Dmel\CG5506 (LP12049p) in Drosophila melanogaster

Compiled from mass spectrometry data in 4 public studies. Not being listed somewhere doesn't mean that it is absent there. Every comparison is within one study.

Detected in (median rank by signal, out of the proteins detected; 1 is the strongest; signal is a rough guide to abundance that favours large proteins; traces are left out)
* midgut	no. 600 of 2400 (1 study)
* larva	no. 1800 of 5100 (2 studies, 1200 to 2400)
* prepupa	no. 2300 of 6900 (1 study)

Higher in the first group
* POLγ exonuclease-deficient mtDNA mutator vs tamas wild-type control [whole third instar Drosophila melanogaster larvae]: 2-fold (n=4)

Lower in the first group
* P. entomophila infection (6 h) vs uninfected [dissected guts of adult male Drosophila melanogaster]: 2.2-fold (n=5)
* P. entomophila infection (16 h) vs uninfected [dissected guts of adult male Drosophila melanogaster]: 3-fold (n=5)
* P. entomophila infection (16 h) vs uninfected [dissected guts of adult female Drosophila melanogaster]: 11-fold (n=5)
* 0 h RPF vs -4 h RPF [midguts of w1118 Drosophila melanogaster animals]: 1.7-fold (n=4)
* Lsp2 knockdown vs control [Drosophila melanogaster prepupae]: 1.8-fold (n=6)